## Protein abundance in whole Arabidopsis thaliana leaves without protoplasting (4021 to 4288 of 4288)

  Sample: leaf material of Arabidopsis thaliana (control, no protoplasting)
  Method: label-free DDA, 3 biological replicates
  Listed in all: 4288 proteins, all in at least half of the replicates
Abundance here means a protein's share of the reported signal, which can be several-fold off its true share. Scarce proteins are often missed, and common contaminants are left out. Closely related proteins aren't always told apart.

Gene	Protein	Abundance (ppm)
IMPDH	Inosine-5'-monophosphate dehydrogenase 1	3.7
RFS6	Probable galactinol--sucrose galactosyltransferase 6	3.7
At5g19680	Protein phosphatase 1 regulatory inhibitor subunit PPP1R7 homolog	3.7
SR1IP1	BTB/POZ domain-containing protein SR1IP1	3.6
PRS1	Ribose-phosphate pyrophosphokinase 1, chloroplastic	3.6
AT3G13670.1	Protein kinase family protein	3.6
TRS120	Trafficking protein particle complex II-specific subunit 120 homolog	3.6
AL1	PHD finger protein ALFIN-LIKE 1	3.6
At3g25680	FUNCTIONS IN: molecular_function unknown	3.6
SWI3D	SWI/SNF complex subunit SWI3D	3.6
At3g50370	unknown protein	3.6
At5g62290	Chloride conductance regulatory protein ICln	3.6
HEN2	DExH-box ATP-dependent RNA helicase DExH10	3.6
At2g03430	Ankyrin repeat family protein	3.6
UEV1D	Ubiquitin-conjugating enzyme E2 variant 1D	3.6
ZEU1	Thymidylate kinase	3.5
AT1G65540.1	LETM1-like protein	3.5
At5g15780	Pollen Ole e 1 allergen and extensin family protein	3.5
At3g08840	D-alanine--D-alanine ligase family	3.5
SAE2	SUMO-activating enzyme subunit 2	3.5
RPN3B	26S proteasome non-ATPase regulatory subunit 3 homolog B	3.5
PUB13	U-box domain-containing protein 13	3.5
ORRM2	Organelle RRM domain-containing protein 2, mitochondrial	3.5
SUN2	SUN domain-containing protein 2	3.5
AT5G37530.1	NAD(P)-binding Rossmann-fold superfamily protein	3.5
COG7	Conserved oligomeric Golgi complex subunit 7	3.5
COQ5	2-methoxy-6-polyprenyl-1,4-benzoquinol methylase, mitochondrial	3.5
GDH3	Glycine cleavage system H protein 3, mitochondrial	3.4
AT3G13180.1	NOL1/NOP2/sun family protein / antitermination NusB domain-containing protein	3.4
At5g56900	Zinc finger CCCH domain-containing protein 64	3.4
At5g17000	Zinc-binding dehydrogenase family protein	3.4
PNM1	Small ribosomal subunit protein mL104 (rPPR9)	3.4
At3g60440	Phosphoglycerate mutase family protein	3.4
MRF1	MA3 DOMAIN-CONTAINING TRANSLATION REGULATORY FACTOR 1	3.4
At5g40830	S-adenosyl-L-methionine-dependent methyltransferases superfamily protein	3.4
At1g09160	Probable protein phosphatase 2C 5	3.4
ARC6	Protein ACCUMULATION AND REPLICATION OF CHLOROPLASTS 6, chloroplastic	3.4
PCMP-H66	Pentatricopeptide repeat-containing protein At2g15690, mitochondrial	3.4
TGG3	Putative myrosinase 3	3.4
AHL13	AT-hook motif nuclear-localized protein 13	3.4
At1g73940	unknown protein	3.4
SAE1A	SUMO-activating enzyme subunit 1A	3.4
SCD1	DENN domain and WD repeat-containing protein SCD1	3.4
DLD	D-lactate dehydrogenase [cytochrome], mitochondrial	3.3
ERDJ2A	DnaJ protein ERDJ2A	3.3
PTAC2	Pentatricopeptide repeat-containing protein At1g74850, chloroplastic	3.3
RABA2D	Ras-related protein RABA2d	3.3
NIT4	Bifunctional nitrilase/nitrile hydratase NIT4	3.3
FD3	Ferredoxin-3, chloroplastic	3.3
DCP2	mRNA-decapping enzyme subunit 2	3.3
SCC3	Sister-chromatid cohesion protein 3	3.3
BOP1	Ribosome biogenesis protein BOP1 homolog	3.3
At2g20550	HSP40/DnaJ peptide-binding protein	3.3
At3g47590	alpha/beta-Hydrolases superfamily protein	3.3
IP5P3	Type IV inositol polyphosphate 5-phosphatase 3	3.3
AT5G66200.1	armadillo repeat only 2	3.3
At5g45020	Glutathione S-transferase family protein	3.3
At1g24300	GYF domain-containing protein	3.3
TGA2	Transcription factor TGA2	3.3
At2g30620	Histone H1.2	3.3
At4g26910	Dihydrolipoyllysine-residue succinyltransferase component of 2-oxoglutarate dehydrogenase complex 2, mitochondrial	3.3
At1g07040	2-oxoadipate dioxygenase/decarboxylase, chloroplastic	3.3
SAC4	Phosphoinositide phosphatase SAC4	3.3
ASN3	Asparagine synthetase [glutamine-hydrolyzing] 3	3.3
AOX1A	Ubiquinol oxidase 1a, mitochondrial	3.2
VPS35C	Vacuolar protein sorting-associated protein 35C	3.2
At2g12190	Cytochrome P450 superfamily protein	3.2
At3g10970	Haloacid dehalogenase-like hydrolase (HAD) superfamily protein	3.2
PLR1	Pyridoxal reductase, chloroplastic	3.2
At4g19050	Putative disease resistance protein At4g19050	3.2
At5g24760	Alcohol dehydrogenase-like 6	3.2
MAG5	Protein transport protein SEC16A homolog	3.2
At5g67490	unknown protein	3.2
GAPCP2	Glyceraldehyde-3-phosphate dehydrogenase GAPCP2, chloroplastic	3.2
At2g34310	unknown protein	3.2
At4g33400	Vacuolar import/degradation, Vid27-related protein	3.2
At1g61100	disease resistance protein (TIR class), putative	3.2
NERD	Zinc finger CCCH domain-containing protein 19	3.2
At2g01220	Nucleotidylyl transferase superfamily protein	3.2
At5g52580	RabGAP/TBC domain-containing protein	3.2
PAH2	Phosphatidate phosphatase PAH2	3.2
ABCG31	ABC transporter G family member 31	3.2
At1g62850	Class I peptide chain release factor	3.2
APK3	Adenylyl-sulfate kinase 3	3.1
NRPA2	DNA-directed RNA polymerase I subunit 2	3.1
RABG3E	Ras-related protein RABG3e	3.1
COBL7	COBRA-like protein 7	3.1
PA200	Proteasome activator subunit 4	3.1
MPK3	Mitogen-activated protein kinase 3	3.1
At5g03345	Membrane magnesium transporter	3.1
At4g30140	GDSL esterase/lipase At4g30140	3.1
CBP60C	Calmodulin-binding protein 60 C	3
RHON1	Rho-N domain-containing protein 1, chloroplastic	3
CYP71B7	Cytochrome P450 71B7	3
VPS52	Vacuolar protein sorting-associated protein 52 A	3
At4g33740	unknown protein	3
At2g22795	unknown protein	3
At1g10490	RNA cytidine acetyltransferase 1	3
TPR3	Topless-related protein 3	3
At4g15420	Ubiquitin fusion degradation UFD1 family protein	3
MOS1	Protein MODIFIER OF SNC1 1	3
EX1	Protein EXECUTER 1, chloroplastic	3
At4g32285	Probable clathrin assembly protein At4g32285	3
At5g58100	unknown protein	3
At4g29490	Metallopeptidase M24 family protein	3
At3g21215	RNA-binding (RRM/RBD/RNP motifs) family protein	3
OEP61	Outer envelope protein 61	2.9
At4g37090	unknown protein	2.9
At5g20870	O-Glycosyl hydrolases family 17 protein	2.9
At2g04650	ADP-glucose pyrophosphorylase family protein	2.9
CPK32	Calcium-dependent protein kinase 32	2.9
MOR1	Protein MOR1	2.9
ARPC2A	Actin-related protein 2/3 complex subunit 2A	2.9
NOA1	NO-associated protein 1, chloroplastic/mitochondrial	2.9
MTERF8	Transcription termination factor MTERF8, chloroplastic	2.9
At1g17620	Late embryogenesis abundant (LEA) hydroxyproline-rich glycoprotein family	2.9
DEGP5	Protease Do-like 5, chloroplastic	2.9
GT7	Putative glycosyltransferase 7	2.8
At1g43860	sequence-specific DNA binding transcription factors	2.8
FTSH10	ATP-dependent zinc metalloprotease FTSH 10, mitochondrial	2.8
POT3	Potassium transporter 3	2.8
LAC10	Laccase-10	2.8
AT5G57860.2	Ubiquitin-like superfamily protein	2.8
MCM7	DNA replication licensing factor MCM7	2.8
At1g76460	RNA-binding (RRM/RBD/RNP motifs) family protein	2.8
HXK2	Hexokinase-2	2.8
MLP43	MLP-like protein 43	2.8
At4g05400	copper ion binding	2.7
HGO	Homogentisate 1,2-dioxygenase	2.7
VIR	Protein virilizer homolog	2.7
TMN4	Transmembrane 9 superfamily member 4	2.7
CALS3	Callose synthase 3	2.7
PDPK1	3-phosphoinositide-dependent protein kinase 1	2.7
EXLA3	Expansin-like A3	2.7
At4g32960	unknown protein	2.7
MAP65-6	65-kDa microtubule-associated protein 6	2.7
DBR4	Double-stranded RNA-binding protein 4	2.7
AT5G17910.2	unknown protein	2.7
At5g55670	RNA-binding (RRM/RBD/RNP motifs) family protein	2.6
At1g77550	tubulin-tyrosine ligases	2.6
At4g02340	alpha/beta-Hydrolases superfamily protein	2.6
CDC48D	Cell division control protein 48 homolog D	2.6
OFUT39	O-fucosyltransferase 39	2.6
VPS36	Vacuolar protein sorting-associated protein 36	2.6
PMAT2	Phenolic glucoside malonyltransferase 2	2.6
At5g22120	unknown protein	2.6
CENH3	Histone H3-like centromeric protein CENH3	2.5
At3g09100	mRNA capping enzyme family protein	2.5
SEC23D	Protein transport protein SEC23 D	2.5
AT5G41460.1	Protein of unknown function (DUF604)	2.5
At3g51980	ARM repeat superfamily protein	2.5
RLT2	Homeobox-DDT domain protein RLT2	2.5
At1g30760	Monolignol oxidoreductase AtBBE-like 13	2.5
MSRB3	Peptide methionine sulfoxide reductase B3	2.5
RABA1F	Ras-related protein RABA1f	2.5
RH7	DEAD-box ATP-dependent RNA helicase 7	2.5
At2g32880	TRAF-like family protein	2.5
At2g04865	Protein MAIN-LIKE 2	2.4
At3g18170	Glycosyltransferase family 61 protein	2.4
At5g05160	Probable leucine-rich repeat receptor-like protein kinase At5g05160	2.4
At5g46850	FUNCTIONS IN: molecular_function unknown	2.4
At4g31170	Protein kinase superfamily protein	2.4
At2g39420	alpha/beta-Hydrolases superfamily protein	2.4
At4g20330	Transcription initiation factor TFIIE, beta subunit	2.4
UBP26	Ubiquitin carboxyl-terminal hydrolase 26	2.4
At5g55180	O-Glycosyl hydrolases family 17 protein	2.4
ARGAH2	Arginase 2, chloroplastic/mitochondrial	2.4
At3g62110	Pectin lyase-like superfamily protein	2.3
FIM5	Fimbrin-5	2.3
ABCD1	ABC transporter D family member 1	2.3
RPS17C	Small ribosomal subunit protein eS17x	2.3
MIP2	MAG2-interacting protein 2	2.3
LCMT1	Leucine carboxyl methyltransferase 1 homolog	2.3
SPD1	Protein SEEDLING PLASTID DEVELOPMENT 1	2.3
CBSCBSPB1	CBS domain-containing protein CBSCBSPB1	2.3
At3g18050	unknown protein	2.3
RABA2A	Ras-related protein RABA2a	2.3
GRV2	DnaJ homolog subfamily C GRV2	2.3
At1g50920	Nucleolar GTP-binding protein 1	2.3
At1g47840	Hexokinase-like 1 protein	2.3
OFUT36	O-fucosyltransferase 36	2.3
At3g07640	unknown protein	2.3
WDR12	Ribosome biogenesis protein WDR12 homolog	2.2
PER67	Peroxidase 67	2.2
At1g13920	Remorin family protein	2.2
At1g35220	unknown protein	2.2
At4g31460	Ribosomal L28 family	2.2
AT1G67580.1	Protein kinase superfamily protein	2.2
At5g10950	Tudor/PWWP/MBT superfamily protein	2.2
At5g28350	Quinoprotein amine dehydrogenase, beta chain-like	2.1
ISA3	Isoamylase 3, chloroplastic	2.1
CCB1	Protein COFACTOR ASSEMBLY OF COMPLEX C SUBUNIT B CCB1, chloroplastic	2.1
NUP43	Nuclear pore complex protein NUP43	2.1
CLPX3	CLP protease regulatory subunit CLPX3, mitochondrial	2.1
ATJ15	Chaperone protein dnaJ 15	2.1
LSH10	Protein LIGHT-DEPENDENT SHORT HYPOCOTYLS 10	2.1
At1g06640	1-aminocyclopropane-1-carboxylate oxidase homolog 2	2.1
PABN2	Polyadenylate-binding protein 2	2.1
AT1G14185.1	Glucose-methanol-choline (GMC) oxidoreductase family protein	2.1
At3g14860	NHL domain-containing protein	2
At1g67720	Probable LRR receptor-like serine/threonine-protein kinase At1g67720	2
At1g15480	Pentatricopeptide repeat-containing protein At1g15480, mitochondrial	2
At5g24260	prolyl oligopeptidase family protein	2
At2g44230	Plant protein of unknown function (DUF946)	2
HDA6	Histone deacetylase 6	2
IMK2	Probably inactive leucine-rich repeat receptor-like protein kinase IMK2	2
At4g29590	S-adenosyl-L-methionine-dependent methyltransferases superfamily protein	2
BCDH BETA1	2-oxoisovalerate dehydrogenase subunit beta 1, mitochondrial	2
NF-YB11	DNA polymerase II subunit B4	2
VAMP727	Vesicle-associated membrane protein 727	2
PUX11	Plant UBX domain-containing protein 11	2
GRP23	Pentatricopeptide repeat-containing protein At1g10270	2
HIC	3-ketoacyl-CoA synthase 13	2
PI4KA1	Phosphatidylinositol 4-kinase alpha 1	2
At5g48440	FAD-dependent oxidoreductase family protein	1.9
At5g09880	Splicing factor, CC1-like	1.9
PMK	Phosphomevalonate kinase, peroxisomal	1.9
At2g32450	Uncharacterized TPR repeat-containing protein At2g32450	1.9
UKL3	Uridine kinase-like protein 3	1.9
At1g61690	phosphoinositide binding	1.9
FAMA	Transcription factor FAMA	1.8
At4g19150	Ankyrin repeat family protein	1.8
APS4	ATP sulfurylase 4, chloroplastic	1.8
SCPL23	Putative serine carboxypeptidase-like 23	1.8
PDP3	PWWP domain-containing protein 3	1.8
MSL1	Mechanosensitive ion channel protein 1, mitochondrial	1.8
At5g17510	unknown protein	1.8
PK	Pyridoxal kinase	1.8
CER3	Very-long-chain aldehyde decarbonylase CER3	1.8
CRK1	CDPK-related kinase 1	1.7
EDA2	Probable serine protease EDA2	1.7
TON2	Probable serine/threonine-protein phosphatase 2A regulatory subunit B'' subunit TON2	1.7
TMN10	Transmembrane 9 superfamily member 10	1.7
At2g03270	DNA-binding protein, putative	1.7
ADT6	Arogenate dehydratase/prephenate dehydratase 6, chloroplastic	1.7
OSCA1.3	Hyperosmolality-gated Ca2+ permeable channel 1.3	1.7
LESV	Protein LIKE EARLY STARVATION, chloroplastic	1.7
At2g38580	Mitochondrial ATP synthase D chain-related protein	1.6
At5g56730	Zinc protease PQQL-like	1.6
GAUT4	Probable galacturonosyltransferase 4	1.6
AT4G02120.1	CTP synthase family protein	1.6
At3g27930	unknown protein	1.6
PRP2	Proline-rich protein 2	1.6
RPSaB	Small ribosomal subunit protein uS2y	1.6
SWI3B	SWI/SNF complex subunit SWI3B	1.6
At1g20880	RNA-binding (RRM/RBD/RNP motifs) family protein	1.5
PRA1B4	PRA1 family protein B4	1.5
At5g55125	Ribosomal protein L31	1.4
At1g19370	unknown protein	1.4
At1g59710	Protein of unknown function (DUF569)	1.4
At3g09210	plastid transcriptionally active 13	1.3
DRT101	Phosphoacetylglucosamine mutase	1.3
AT1G04130.1	Tetratricopeptide repeat (TPR)-like superfamily protein	1.2
NUP58	Nuclear pore complex protein NUP58	1.2
CDC25	Dual specificity phosphatase Cdc25	1.2
CEP3	KDEL-tailed cysteine endopeptidase CEP3	1.2
KCS5	3-ketoacyl-CoA synthase 5	1.1
At4g36190	Serine carboxypeptidase S28 family protein	1.1
ABI1	Protein phosphatase 2C 56	1.1
URE	Urease	1.1
At3g47910	Ubiquitin carboxyl-terminal hydrolase-related protein	1.1
MRF2	MA3 DOMAIN-CONTAINING TRANSLATION REGULATORY FACTOR 2	1.1
OFUT35	O-fucosyltransferase 35	1
PWP2	Periodic tryptophan protein 2	0.99
At2g20390	unknown protein	0.98
At2g23820	Metal-dependent phosphohydrolase	0.97
At1g67750	Probable pectate lyase 5	0.85
At5g59910	Histone H2B.11	0.44